## WDR89, WD repeat-containing protein 89 in Sus scrofa

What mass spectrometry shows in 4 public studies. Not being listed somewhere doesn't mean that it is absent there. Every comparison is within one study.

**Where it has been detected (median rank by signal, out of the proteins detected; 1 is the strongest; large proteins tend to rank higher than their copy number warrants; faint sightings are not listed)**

* ileum — rank 2200 of 3300 (1 study)
* pancreas — rank 3400 of 6500 (2 studies, 2500 to 4200)
* pancreatic ductal organoids — rank 4200 of 8300 (1 study)